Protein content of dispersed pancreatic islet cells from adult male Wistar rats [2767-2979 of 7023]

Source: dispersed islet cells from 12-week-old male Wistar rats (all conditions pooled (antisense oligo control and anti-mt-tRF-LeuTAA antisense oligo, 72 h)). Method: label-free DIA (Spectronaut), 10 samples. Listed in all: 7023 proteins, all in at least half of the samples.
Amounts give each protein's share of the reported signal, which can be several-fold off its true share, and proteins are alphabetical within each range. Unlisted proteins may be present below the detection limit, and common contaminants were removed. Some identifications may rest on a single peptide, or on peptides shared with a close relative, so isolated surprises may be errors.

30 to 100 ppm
gene	accession
A0A0G2JWR3	A0A0G2JWR3
Abca1	F1LNL3
Abhd10	Q5I0K5
Acot8	Q8VHK0
Acox3	Q63448
Acss3	A0A0G2K047
Agk	D3Z9L0
Agpat1	Q6MG85
Ahctf1	A0A0G2K160
Akap8	Q63014
Ap1g2	D3ZGW2
Apool	Q5U1W6
Arhgef11	A0A0G2JZC6
Arhgef2	Q5FVC2
Arid1a	D4A3E3
Arpp19	Q712U5
Asap1	Q1AAU6
Ascc2	D3ZPJ9
Ate1	A0A0G2JX45
Atg4b	A0A0G2QC33
Avl9	D3ZVU6
B4gat1	D3ZHA1
Bcas2	B5DFM8
Bet1	Q62896
Bsdc1	D4A3M7
Bzw2	Q9WTT7
C2cd4b	D3ZDJ2
Cand2	Q9R0L4
Cavin1	P85125
Cbx5	B2RYU7
Ccdc186	A0A0G2K8K1
Ccdc58	D4A305
Cd59	P27274
Cdc16	Q4V884
Cfl2	M0RC65
Chchd6	D4A7N1
Chmp1a	D4AE79
Ciao1	Q5M7T1
Ciapin1	Q5XID1
Clcc1	Q9WU61
Cnot3	D3ZUV9
Cnot9	Q5PQL2
Cnst	D3ZKK3
Cog6	Q68FP9
Col3a1	P13941
Coq5	Q4G064
Coq6	Q68FU7
Crocc	F1M6Q2
Cryab	P23928
Custos	Q5I034
Cybc1	Q6AYA6
Dars2	Q3KRD0
Dera	F1M1H0
Diablo	Q5RK17
Dpm3	D3ZIJ5
Drg1	Q5I0F0
Dtymk	D3ZUJ5
Dusp3	A0A0G2K3I9
Edf1	P69736
Ei24	Q4KM77
Elac2	Q8CGS5
Epb41l1	Q9WTP0
Epm2aip1	F1M471
Exoc6b	A0A0G2JYR1
Fam136a	B0BN94
Fbxo7	Q68FS3
Fhit	Q9JIX3
Fnbp4	F1MAK1
Fundc2	D3ZAQ0
Gale	Q4QRB0
Gbe1	A0A096MIX1
Glb1l2	D3ZHQ5
GLTP	B0BNM9
Gnl3	Q811S9
Gnpda2	B5DEZ6
Gnpnat1	B1H249
Golph3l	Q66H74
Gpaa1	Q6AYM8
Grk3	P26819
Gsk3a	P18265
Gsk3b	P18266
Gtf2f1	Q6AY96
Hddc2	D3ZKT8
Heatr5b	F1LST0
Hectd3	F1LVZ9
Hspg2	F1LTJ5
Idi1	O35760
Ifi30	Q499T2
Ilvbl	D4ACG2
Inppl1	Q9WVR3
Ldlr	G3V7A5
LOC100359687	A0A0G2JWU3
LOC100910506	A0A0G2K2L8
LOC100911365	D3ZVI9
LOC685067	D3ZV82
Lrch4	E9PSW6
Lrrc57	Q5FVI3
Lsm14a	A0A0G2JUK2
Ltn1	F1M9Q3
Magt1	A0A0G2K5G6
Man1c1	D3Z979
Mcrs1	G3V9E0
Metap2	P38062
Mindy1	Q5BJQ2
Mmgt1	B5DF51
Mms19	M0R6T4
Mpc2	P38718
Mpp7	Q5U2Y3
Mroh6	F1M3X5
Mrpl15	A0A0G2K9B4
Mrpl17	Q6PDW6
Mrpl46	Q5RK00
Mrps27	D4A3E8
Mrps28	A0A0G2K8L9
Mrps9	B0BN68
Mtarc2	O88994
Mthfs	Q5M9F6
Myo1e	Q63356
Nae1	F1M7W7
Nasp	Q66HD3
Ndufaf1	F1LWG4
Nol6	A0A096MKG2
Nt5c3b	Q6AYP7
Ntan1	A0A0G2JWG0
Nub1	F7ES73
Nup107	P52590
P2rx4	P51577
Pak4	B5DF62
Pcyt2	O88637
Pdp1	O88483
Pef1	Q641Z8
Pip4p2	Q4V888
Plcb1	P10687
Plcb3	Q99JE6
Poldip2	E9PT51
Poldip3	D4A2B0
Ppcs	D4A6X7
Ppil1	Q4KLI4
Ppp1r9b	O35274
Ppp3r1	P63100
Ppt1	P45479
Prkca	P05696
Prmt5	D4A0E8
Ptges2	D4AE56
Pum2	A0A0G2K8F9
Rab9a	Q99P75
Rad21	Q4KLH7
Raf1	P11345
Ranbp9	F1LVV3
Rap1gds1	A0A0G2K1D2
Rbm3	Q925G0
Rela	Q7TQN4
Relch	D3ZJ01
Rraga	Q63486
Rundc3a	F1LRZ9
Rwdd1	Q99ND9
Scaf4	Q63627
Scrn3	A0A0G2K189
Scyl3	D3ZK09
Sdcbp	Q9JI92
Sdr39u1	D3ZYY0
Selenot	Q1H5H1
Sepsecs	B2GV97
Septin11	B3GNI6
Septin5	Q9JJM9
Setd3	G3V6U9
Sf3b5	D4A5T1
Sfr1	Q6TXG9
Shroom2	D4A053
Slc30a9	D3ZWW5
Slc35b2	Q497A2
Slc38a4	Q9EQ25
Smad2	O70436
Smad4	O70437
Snrpb/Snrpn	P17136
Snrpc	D3ZCL3
Snrpf	D4AAT4
Snx30	A0A0G2JUF2
Ssr3	Q08013
Stam2	Q5XHY7
Stx1a	P32851
Stxbp2	Q62753
Sun2	D3ZTT7
Sympk	A0A0G2K1E5
Synrg	Q9JKC9
Syvn1	F7FG68
Tap2	Q6MGA3
Tbl1x	G3V6G5
Tbrg4	Q5M9G9
Timm13	P62076
Timm8a	Q9WVA1
Tjp2	Q3ZB99
Tmtc3	D3ZUJ8
Tpd52l1	A0A0G2K8M7
Trabd	D3ZML4
Trappc13	Q5M887
Trmt1	A0A140UHW6
Trmt10c	Q5U2R4
Ttc1	Q66H09
Tvp23b	M0R766
Ubap2	A0A0G2JYD1
Ube2l6	Q4V8J2
Ube2r2	B2RZ96
Ubl5	A9UMW0
Uprt	D4ABC7
Usp16	Q2KJ09
Vldlr	P98166
Vps28	A0A0H2UHM0
Vps33b	Q63616
Vps53	D3ZPE5
Wasf2	A0A0G2K5T9
Wdr12	P61480
Wdr44	A0A0G2K7S6